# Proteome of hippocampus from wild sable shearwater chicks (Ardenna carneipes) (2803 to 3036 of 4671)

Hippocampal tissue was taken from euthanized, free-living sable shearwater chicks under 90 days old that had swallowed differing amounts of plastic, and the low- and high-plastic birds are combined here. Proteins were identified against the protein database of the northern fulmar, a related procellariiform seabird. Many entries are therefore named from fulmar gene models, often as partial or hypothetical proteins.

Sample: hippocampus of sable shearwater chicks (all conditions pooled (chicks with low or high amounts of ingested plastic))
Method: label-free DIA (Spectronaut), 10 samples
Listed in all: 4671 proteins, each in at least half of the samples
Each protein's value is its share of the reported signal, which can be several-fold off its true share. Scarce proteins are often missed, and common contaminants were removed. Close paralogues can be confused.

| rank | id | protein | share (ppm) |
| --- | --- | --- | --- |
| 2803 | KFV90055.1 | Pre-mRNA branch site protein p14, partial | 31 |
| 2804 | XP_009582545.1 | ephrin type-A receptor 4, partial | 31 |
| 2805 | KFW04640.1 | Replication protein A 70 kDa DNA-binding subunit, partial | 31 |
| 2806 | XP_009577301.1 | LOW QUALITY PROTEIN: oxysterol-binding protein 2-like, partial | 31 |
| 2807 | KFW07063.1 | O-acetyl-ADP-ribose deacetylase 1, partial | 31 |
| 2808 | XP_009581613.1 | sodium/hydrogen exchanger 1, partial | 31 |
| 2809 | KFW12546.1 | Ubiquitin carboxyl-terminal hydrolase 32, partial | 31 |
| 2810 | KFV91090.1 | Synaptosomal-associated protein 47, partial | 31 |
| 2811 | XP_009583339.1 | glutamate receptor 4-like, partial | 31 |
| 2812 | XP_009582141.1 | cob(I)yrinic acid a,c-diamide adenosyltransferase, mitochondrial, partial | 31 |
| 2813 | XP_009575310.1 | phosphatidylinositol-binding clathrin assembly protein-like isoform X1 | 31 |
| 2814 | KFV96977.1 | Golgin subfamily A member 7B, partial | 31 |
| 2815 | KFW00883.1 | Fructose-2,6-bisphosphatase TIGAR, partial | 31 |
| 2816 | XP_009585467.1 | uncharacterized protein LOC104083636 | 31 |
| 2817 | XP_009580752.1 | electron transfer flavoprotein subunit alpha, mitochondrial, partial | 30 |
| 2818 | KFW08921.1 | Leucine-rich repeat flightless-interacting protein 2, partial | 30 |
| 2819 | XP_009575710.1 | glycine dehydrogenase (decarboxylating), mitochondrial, partial | 30 |
| 2820 | KFV91617.1 | Transmembrane 9 superfamily member 3, partial | 30 |
| 2821 | KFW07452.1 | Polypyrimidine tract-binding protein 2, partial | 30 |
| 2822 | XP_009574193.1 | 28S ribosomal protein S23, mitochondrial, partial | 30 |
| 2823 | KFV97784.1 | U4/U6.U5 tri-snRNP-associated protein 2, partial | 30 |
| 2824 | XP_009577628.1 | E3 ubiquitin-protein ligase MYCBP2-like, partial | 30 |
| 2825 | KFV96870.1 | Protein transport protein Sec24A, partial | 30 |
| 2826 | KFW08180.1 | Splicing regulatory glutamine/lysine-rich protein 1 | 30 |
| 2827 | KFW00111.1 | Rab GTPase-activating protein 1, partial | 30 |
| 2828 | KFW02224.1 | hypothetical protein N327_03121, partial | 30 |
| 2829 | XP_009571196.1 | transcription factor BTF3 | 30 |
| 2830 | KFW04726.1 | Uncharacterized protein C10orf118 | 30 |
| 2831 | XP_009577386.1 | carbonic anhydrase-related protein-like, partial | 30 |
| 2832 | XP_009573134.1 | XK-related protein 4 | 30 |
| 2833 | KFV91233.1 | Regulator of G-protein signaling 20, partial | 30 |
| 2834 | XP_009570627.1 | PI-PLC X domain-containing protein 3-like | 30 |
| 2835 | XP_009578977.1 | cAMP-dependent protein kinase type I-beta regulatory subunit-like, partial | 30 |
| 2836 | XP_009570603.1 | 28S ribosomal protein S22, mitochondrial isoform X1 | 30 |
| 2837 | XP_009585887.1 | long-chain-fatty-acid--CoA ligase 1 isoform X2 | 30 |
| 2838 | XP_009576780.1 | RISC-loading complex subunit TARBP2 {ECO:0000255 | 30 |
| 2839 | XP_009583351.1 | glycerol kinase-like, partial | 30 |
| 2840 | XP_009574994.1 | E3 ubiquitin-protein ligase HECTD1 | 30 |
| 2841 | KFW01946.1 | Paired amphipathic helix protein Sin3a | 30 |
| 2842 | KFW05958.1 | Activating signal cointegrator 1, partial | 30 |
| 2843 | XP_009579128.1 | SNW domain-containing protein 1 | 30 |
| 2844 | XP_009582923.1 | rab GTPase-activating protein 1 | 30 |
| 2845 | KFW06720.1 | Tubulin--tyrosine ligase, partial | 30 |
| 2846 | KFW03529.1 | Repulsive guidance molecule A, partial | 30 |
| 2847 | KFW10136.1 | Regulator of G-protein signaling 17 | 30 |
| 2848 | KFV89658.1 | Protein FAM134A, partial | 30 |
| 2849 | XP_009579578.1 | tensin-1, partial | 30 |
| 2850 | KFW04000.1 | 5'-AMP-activated protein kinase subunit gamma-2, partial | 30 |
| 2851 | KFV91924.1 | Sn1-specific diacylglycerol lipase alpha, partial | 30 |
| 2852 | XP_009575289.1 | pleckstrin homology domain-containing family A member 1-like, partial | 30 |
| 2853 | XP_009586234.1 | caseinolytic peptidase B protein homolog, partial | 30 |
| 2854 | KFW10735.1 | Signal peptidase complex catalytic subunit SEC11A, partial | 30 |
| 2855 | XP_009584952.1 | LOW QUALITY PROTEIN: UPF0378 protein KIAA0100-like, partial | 30 |
| 2856 | XP_009577947.1 | trafficking protein particle complex subunit 8, partial | 30 |
| 2857 | XP_009572174.1 | WD repeat and FYVE domain-containing protein 3-like | 30 |
| 2858 | KFV93222.1 | hypothetical protein N327_09103, partial | 30 |
| 2859 | KFV98357.1 | FAS-associated factor 2, partial | 30 |
| 2860 | XP_009586530.1 | plastin-2 isoform X1 | 30 |
| 2861 | KFV97260.1 | Coatomer subunit gamma-1, partial | 30 |
| 2862 | KFW07594.1 | Elongation factor Tu GTP-binding domain-containing protein 1 | 30 |
| 2863 | KFW00578.1 | Uncharacterized protein KIAA1671, partial | 30 |
| 2864 | XP_009583406.1 | kelch domain-containing protein 4, partial | 30 |
| 2865 | KFV91736.1 | Leucine-rich repeat and fibronectin type-III domain-containing protein 2 | 30 |
| 2866 | KFV92564.1 | Secernin-3, partial | 30 |
| 2867 | XP_009576292.1 | neurolysin, mitochondrial-like, partial | 30 |
| 2868 | KFV94215.1 | Synaptotagmin-17, partial | 30 |
| 2869 | KFV98554.1 | Charged multivesicular body protein 1a, partial | 30 |
| 2870 | KFV89093.1 | Syntaxin-16, partial | 29 |
| 2871 | XP_009578467.1 | plexin-B2-like, partial | 29 |
| 2872 | KFW08235.1 | Protein transport protein Sec16A, partial | 29 |
| 2873 | KFW07586.1 | Choline-phosphate cytidylyltransferase A | 29 |
| 2874 | XP_009578793.1 | disks large-associated protein 1-like | 29 |
| 2875 | XP_009576935.1 | desmoplakin | 29 |
| 2876 | KFW03932.1 | Programmed cell death protein 6, partial | 29 |
| 2877 | KFV93051.1 | Beta,beta-carotene 9',10'-oxygenase, partial | 29 |
| 2878 | XP_009585727.1 | LOW QUALITY PROTEIN: ral GTPase-activating protein subunit alpha-1, partial | 29 |
| 2879 | KFV95054.1 | 3-ketodihydrosphingosine reductase, partial | 29 |
| 2880 | KFW01277.1 | Transmembrane protein 106B | 29 |
| 2881 | KFW01200.1 | Lamin-L(III), partial | 29 |
| 2882 | QOD97288.1 | cytochrome c oxidase subunit I (mitochondrion) | 29 |
| 2883 | KFV89506.1 | Methylsterol monooxygenase 1, partial | 29 |
| 2884 | KFW03973.1 | GDNF family receptor alpha-2, partial | 29 |
| 2885 | KFW05669.1 | Girdin, partial | 29 |
| 2886 | XP_009585826.1 | LOW QUALITY PROTEIN: transmembrane and coiled-coil domains protein 2, partial | 29 |
| 2887 | KFW05966.1 | hypothetical protein N327_10061, partial | 29 |
| 2888 | XP_009584999.1 | manganese-transporting ATPase 13A1-like | 29 |
| 2889 | KFW07377.1 | Serine/threonine-protein kinase SIK3, partial | 29 |
| 2890 | XP_009585737.1 | intersectin-2, partial | 29 |
| 2891 | XP_009577242.1 | phosphatidylinositol transfer protein beta isoform-like, partial | 29 |
| 2892 | KFW07806.1 | Corticotropin-releasing factor receptor 1, partial | 29 |
| 2893 | KFW07951.1 | Mannose-1-phosphate guanyltransferase alpha-A, partial | 29 |
| 2894 | XP_009570630.1 | dystonin-like, partial | 29 |
| 2895 | XP_009574113.1 | protein lifeguard 2 | 29 |
| 2896 | XP_009578391.1 | inositol hexakisphosphate and diphosphoinositol-pentakisphosphate kinase 2-like | 29 |
| 2897 | KFW05166.1 | Corticotropin-releasing factor-binding protein | 29 |
| 2898 | XP_009583531.1 | baculoviral IAP repeat-containing protein 6-like, partial | 29 |
| 2899 | KFW05812.1 | Catenin delta-1, partial | 29 |
| 2900 | KFW10681.1 | hypothetical protein N327_04671, partial | 29 |
| 2901 | KFW06460.1 | Chloride intracellular channel protein 4, partial | 29 |
| 2902 | KFV98074.1 | Nuclear receptor-interacting protein 2, partial | 29 |
| 2903 | KFV93765.1 | Cytospin-B, partial | 29 |
| 2904 | KFW00721.1 | MOB kinase activator 2, partial | 29 |
| 2905 | XP_009579748.1 | mitogen-activated protein kinase kinase kinase 4, partial | 29 |
| 2906 | KFW08142.1 | Inward rectifier potassium channel 4 | 29 |
| 2907 | KFW04771.1 | Dipeptidyl peptidase 9 | 29 |
| 2908 | KFW11875.1 | Splicing factor U2AF 35 kDa subunit, partial | 29 |
| 2909 | KFW12038.1 | UDP-N-acetylhexosamine pyrophosphorylase, partial | 29 |
| 2910 | KFV93188.1 | Stathmin-2, partial | 29 |
| 2911 | KFW09803.1 | DENN domain-containing protein 5A, partial | 29 |
| 2912 | XP_009581581.1 | AP-3 complex subunit sigma-1, partial | 29 |
| 2913 | XP_009581891.1 | rab3 GTPase-activating protein catalytic subunit, partial | 29 |
| 2914 | KFW09853.1 | Eukaryotic translation initiation factor 4E type 2, partial | 29 |
| 2915 | XP_009575773.1 | ubiquitin-associated protein 2-like, partial | 29 |
| 2916 | XP_009582119.1 | ethylmalonyl-CoA decarboxylase isoform X1 | 28 |
| 2917 | XP_009584998.1 | nucleolysin TIAR-like, partial | 28 |
| 2918 | KFW04417.1 | Myc box-dependent-interacting protein 1, partial | 28 |
| 2919 | XP_009585721.1 | LOW QUALITY PROTEIN: protein PRRC2C | 28 |
| 2920 | KFV96810.1 | Zinc transporter 9, partial | 28 |
| 2921 | XP_009576126.1 | myotubularin-related protein 9 | 28 |
| 2922 | KFW04250.1 | Serine/threonine-protein kinase Nek7 | 28 |
| 2923 | KFW03958.1 | P2Y purinoceptor 1, partial | 28 |
| 2924 | KFW07448.1 | Liprin-beta-1, partial | 28 |
| 2925 | XP_009573133.1 | 3'(2'),5'-bisphosphate nucleotidase 1 isoform X2 | 28 |
| 2926 | XP_009576237.1 | lipase maturation factor 2, partial | 28 |
| 2927 | XP_009578689.1 | mitochondrial coenzyme A transporter SLC25A42 | 28 |
| 2928 | KFW10319.1 | Golgi to ER traffic protein 4, partial | 28 |
| 2929 | XP_009581760.1 | cullin-5-like, partial | 28 |
| 2930 | KFW06882.1 | MOB kinase activator 1B, partial | 28 |
| 2931 | KFV93072.1 | Diacylglycerol kinase theta, partial | 28 |
| 2932 | XP_009578303.1 | acyl-coenzyme A amino acid N-acyltransferase 2 {ECO:0000250 | 28 |
| 2933 | XP_009585349.1 | vacuolar protein sorting-associated protein 16 homolog, partial | 28 |
| 2934 | KFW01638.1 | Contactin-5, partial | 28 |
| 2935 | KFV95640.1 | Metabotropic glutamate receptor 1, partial | 28 |
| 2936 | KFW10762.1 | Vitronectin, partial | 28 |
| 2937 | KFV98132.1 | hypothetical protein N327_06765, partial | 28 |
| 2938 | KFV90681.1 | Tetratricopeptide repeat protein 8, partial | 28 |
| 2939 | XP_009574534.1 | adenylate cyclase type 8-like, partial | 28 |
| 2940 | XP_009581996.1 | ubiquitin carboxyl-terminal hydrolase 15 | 28 |
| 2941 | XP_009576543.1 | cysteine and glycine-rich protein 2 isoform X1 | 28 |
| 2942 | XP_009580596.1 | SH3 domain-containing kinase-binding protein 1-like, partial | 28 |
| 2943 | KFW09102.1 | Myotrophin, partial | 28 |
| 2944 | KFW07122.1 | 3-keto-steroid reductase, partial | 28 |
| 2945 | XP_009581108.1 | neural cell adhesion molecule L1-like protein, partial | 28 |
| 2946 | KFW09673.1 | Dystrobrevin alpha, partial | 28 |
| 2947 | XP_009570490.1 | quinone oxidoreductase-like protein 1 | 28 |
| 2948 | KFV96323.1 | Sterol-4-alpha-carboxylate 3-dehydrogenase, decarboxylating, partial | 28 |
| 2949 | XP_009579119.1 | phosphopantothenate--cysteine ligase | 28 |
| 2950 | XP_009574858.1 | myotubularin-related protein 13-like, partial | 28 |
| 2951 | XP_009572551.1 | calcium uptake protein 1, mitochondrial, partial | 28 |
| 2952 | KFV99337.1 | Transmembrane protein 53-B, partial | 28 |
| 2953 | KFV94510.1 | Histidine triad nucleotide-binding protein 1, partial | 28 |
| 2954 | KFV93145.1 | G protein-coupled receptor kinase 4, partial | 28 |
| 2955 | KFW06802.1 | MAGUK p55 subfamily member 5 | 28 |
| 2956 | KFW01107.1 | Solute carrier family 25 member 44, partial | 28 |
| 2957 | XP_009584310.1 | 39S ribosomal protein L28, mitochondrial, partial | 28 |
| 2958 | KFV96675.1 | Tetratricopeptide repeat protein 37, partial | 27 |
| 2959 | XP_009585464.1 | protein-tyrosine kinase 2-beta-like, partial | 27 |
| 2960 | KFW03071.1 | Ceramide synthase 1, partial | 27 |
| 2961 | XP_009583085.1 | protein O-glucosyltransferase 1, partial | 27 |
| 2962 | KFV90788.1 | RNA-binding protein 25, partial | 27 |
| 2963 | XP_009573259.1 | protein kinase C-binding protein 1, partial | 27 |
| 2964 | XP_009586095.1 | BTB/POZ domain-containing protein KCTD8-like, partial | 27 |
| 2965 | KFW12505.1 | hypothetical protein N327_08173, partial | 27 |
| 2966 | XP_009577593.1 | probable proline--tRNA ligase, mitochondrial, partial | 27 |
| 2967 | KFV89298.1 | Ubiquitin-like modifier-activating enzyme 5, partial | 27 |
| 2968 | KFW10699.1 | Tumor susceptibility 101, partial | 27 |
| 2969 | KFV89454.1 | Transferrin receptor protein 1 | 27 |
| 2970 | XP_009572423.1 | LOW QUALITY PROTEIN: potassium/sodium hyperpolarization-activated cyclic nucleotide-gated channel 4-like, partial | 27 |
| 2971 | XP_009578473.1 | FERM, RhoGEF and pleckstrin domain-containing protein 1-like, partial | 27 |
| 2972 | KFW00282.1 | Protein FAM102A | 27 |
| 2973 | KFW10723.1 | Plexin-B1, partial | 27 |
| 2974 | XP_009572095.1 | LOW QUALITY PROTEIN: zinc finger RNA-binding protein-like, partial | 27 |
| 2975 | XP_009582979.1 | tripartite motif-containing protein 7-like, partial | 27 |
| 2976 | XP_009570499.1 | LOW QUALITY PROTEIN: gigaxonin, partial | 27 |
| 2977 | XP_009585874.1 | leukocyte surface antigen CD47 | 27 |
| 2978 | XP_009577041.1 | serine/threonine-protein phosphatase 2A 56 kDa regulatory subunit gamma isoform-like | 27 |
| 2979 | XP_009578443.1 | vacuolar protein sorting-associated protein 18 homolog, partial | 27 |
| 2980 | KFW10375.1 | Enhancer of mRNA-decapping protein 3 | 27 |
| 2981 | KFW05352.1 | Reticulocalbin-2 | 27 |
| 2982 | KFV90164.1 | Protein FAM188A, partial | 27 |
| 2983 | KFV94315.1 | hypothetical protein N327_09396, partial | 27 |
| 2984 | KFV99058.1 | hypothetical protein N327_10176, partial | 27 |
| 2985 | KFW08893.1 | Ras-related GTP-binding protein D, partial | 27 |
| 2986 | KFW11908.1 | Parkinson disease 7 domain-containing protein 1, partial | 27 |
| 2987 | XP_009580612.1 | armadillo repeat-containing protein 1-like | 27 |
| 2988 | KFV96907.1 | Nuclear pore complex protein Nup93, partial | 27 |
| 2989 | XP_009573739.1 | mitochondrial intermediate peptidase-like | 27 |
| 2990 | KFV90986.1 | Proteasome activator complex subunit 3, partial | 27 |
| 2991 | KFW02840.1 | Ryanodine receptor 2, partial | 27 |
| 2992 | XP_009581120.1 | LOW QUALITY PROTEIN: leucine-rich repeat and immunoglobulin-like domain-containing nogo receptor-interacting protein 2 | 27 |
| 2993 | KFV98090.1 | Nucleolysin TIA-1 isoform p40, partial | 27 |
| 2994 | KFW03489.1 | NEDD4-like E3 ubiquitin-protein ligase WWP1, partial | 27 |
| 2995 | KFW05617.1 | Metal transporter CNNM2, partial | 27 |
| 2996 | XP_009584030.1 | nebulette-like, partial | 27 |
| 2997 | XP_009575475.1 | stAR-related lipid transfer protein 6 | 27 |
| 2998 | KFV92937.1 | Protein FAM210B, partial | 27 |
| 2999 | XP_009582707.1 | syntaxin-binding protein 5, partial | 27 |
| 3000 | KFW02226.1 | Paraplegin, partial | 27 |
| 3001 | KFW07556.1 | Cleavage stimulation factor subunit 1 | 27 |
| 3002 | XP_009582284.1 | serine/threonine-protein kinase WNK2-like, partial | 27 |
| 3003 | XP_009574565.1 | G protein-activated inward rectifier potassium channel 1 | 27 |
| 3004 | XP_009578592.1 | collagen alpha-3(VI) chain | 27 |
| 3005 | XP_009580991.1 | engulfment and cell motility protein 1 | 27 |
| 3006 | KFV99291.1 | Junctional adhesion molecule B, partial | 27 |
| 3007 | KFW02331.1 | 3'(2'),5'-bisphosphate nucleotidase 1, partial | 27 |
| 3008 | KFW11847.1 | Plexin-A2, partial | 27 |
| 3009 | XP_009577240.1 | LOW QUALITY PROTEIN: dihydroorotate dehydrogenase (quinone), mitochondrial, partial | 27 |
| 3010 | XP_009578738.1 | THO complex subunit 2, partial | 26 |
| 3011 | KFV88917.1 | Putative RNA-binding protein Luc7-like 1, partial | 26 |
| 3012 | KFV98986.1 | hypothetical protein N327_07309, partial | 26 |
| 3013 | XP_009578644.1 | protein syndesmos-like, partial | 26 |
| 3014 | XP_009578790.1 | rab3 GTPase-activating protein non-catalytic subunit, partial | 26 |
| 3015 | KFW10863.1 | TBC1 domain family member 8B, partial | 26 |
| 3016 | KFV92228.1 | Serine/threonine-protein kinase ULK2, partial | 26 |
| 3017 | XP_009574763.1 | ras-associated and pleckstrin homology domains-containing protein 1, partial | 26 |
| 3018 | KFV99893.1 | ADP-ribosylation factor-like 5A, partial | 26 |
| 3019 | KFV90663.1 | Nuclear export mediator factor Nemf, partial | 26 |
| 3020 | XP_009573861.1 | X-ray repair cross-complementing protein 6, partial | 26 |
| 3021 | XP_009582551.1 | protein unc-13 homolog A-like, partial | 26 |
| 3022 | XP_009582489.1 | ATP-binding cassette sub-family A member 2, partial | 26 |
| 3023 | KFW01996.1 | Ectonucleotide pyrophosphatase/phosphodiesterase family member 6, partial | 26 |
| 3024 | KFW07507.1 | Cathepsin B | 26 |
| 3025 | XP_009577852.1 | CD166 antigen-like | 26 |
| 3026 | XP_009577928.1 | myeloid leukemia factor 1 isoform X1 | 26 |
| 3027 | XP_009584176.1 | unconventional myosin-XVI, partial | 26 |
| 3028 | KFV94716.1 | hypothetical protein N327_00518, partial | 26 |
| 3029 | KFW09047.1 | WD40 repeat-containing protein SMU1, partial | 26 |
| 3030 | KFW06392.1 | Nuclear cap-binding protein subunit 1, partial | 26 |
| 3031 | KFV91594.1 | Translocation protein SEC62, partial | 26 |
| 3032 | XP_009581536.1 | serine/threonine-protein kinase N2 | 26 |
| 3033 | KFV93079.1 | hypothetical protein N327_03451 | 26 |
| 3034 | XP_009578418.1 | glycerol kinase, partial | 26 |
| 3035 | XP_009577108.1 | LOW QUALITY PROTEIN: protein transport protein Sec31B, partial | 26 |
| 3036 | KFW08101.1 | Leucine-rich repeat transmembrane neuronal protein 4, partial | 26 |